**Synm (Synemin), Rattus norvegicus [G3V9G5]**

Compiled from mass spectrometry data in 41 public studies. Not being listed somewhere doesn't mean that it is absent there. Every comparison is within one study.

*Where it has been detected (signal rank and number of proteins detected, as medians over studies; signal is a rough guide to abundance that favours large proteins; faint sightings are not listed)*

  colon [no. 64 of 1800 (1 study)]
  trigeminal ganglion [no. 250 of 4800 (1 study)]
  plantaris muscle [no. 150 of 1100 (1 study)]
  neurointermediate lobe of pituitary [no. 720 of 7400 (2 studies, 600 to 830)]
  tibialis anterior muscle [no. 240 of 640 (1 study)]
  skeletal muscle [no. 570 of 3400 (1 study)]
  spinal cord [no. 1200 of 6700 (2 studies, 580 to 1800)]
  lung [no. 1300 of 7600 (2 studies, 850 to 1700)]
  prostate [no. 920 of 3900 (1 study)]
  cardiomyocytes [no. 1000 of 4700 (2 studies, 210 to 1900)]
  atrial cardiomyocytes [no. 1100 of 4400 (1 study)]
  heart [no. 1100 of 4200 (9 studies, middle half 540 to 1800)]
  Sertoli cells [no. 1600 of 4400 (1 study)]
  liver [no. 1600 of 4600 (3 studies, 960 to 4300)]
  heart left ventricle [no. 1400 of 3300 (3 studies, 1000 to 1700)]
  right atrium [no. 2000 of 5700 (1 study)]
  left atrium [no. 2100 of 5600 (1 study)]
  bone marrow mesenchymal stromal cells [no. 3200 of 7300 (1 study)]
  glomerulus [no. 3000 of 6200 (1 study)]
  right ventricle [no. 2800 of 5300 (1 study)]
  spermatids [no. 2800 of 4200 (1 study)]
  cortical neurons [no. 3000 of 4700 (1 study)]
  testis [no. 3500 of 5600 (1 study)]
  hippocampus [no. 4200 of 8000 (3 studies, 1300 to 4300)]
  left ventricle [no. 3600 of 5400 (1 study)]

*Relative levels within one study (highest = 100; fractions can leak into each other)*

  right atrium 100, left atrium 96, right ventricle 42, left ventricle 22
  skeletal muscle 100, lung 60, testis 8, kidney 2
  fractions of INS-1E cells: nucleus 100, whole 8

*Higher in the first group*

  MCAO with 14 days reperfusion vs sham — right cerebral cortex of adult rats — 2-fold (n=4)
  NHE6 knockout vs wild type — hippocampus of young (1.5-month-old) male rats — 1.4-fold (n=7)
  NHE6 knockout vs wild type — hippocampus of 8.5-month-old male rats — 2.2-fold (n=7)
  7-day myotubes vs undifferentiated myoblasts — membrane-enriched fraction of rat L6 myoblast cell line differentiated into myotubes — 1.3-fold (n=3)

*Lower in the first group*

  thapsigargin 200 nM (24 h) vs untreated — rat INS-1E insulinoma cells — 1.4-fold (n=2)

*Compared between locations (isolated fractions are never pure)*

  nucleus vs total lysate — Rattus norvegicus INS-1E cells — 12-fold higher (n=3)
  tubules vs glomeruli, after ex vivo perifusion — Rattus norvegicus — 26-fold lower (n=3)
  left atrium vs left ventricle — heart tissue of rats — 4.2-fold higher (n=3)
  lung vs kidney — Rattus norvegicus — 36-fold higher (n=4)
  right atrium vs right ventricle — heart tissue of rats — 2.2-fold higher (n=3)
  leg muscle vs kidney — Rattus norvegicus — 69-fold higher (n=4)

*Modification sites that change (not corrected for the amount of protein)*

  S1073 phosphorylation (G3V9G5): hyperosmotic stress vs untreated — differentiated rat L6 myotubes — 4.2-fold higher (n=3)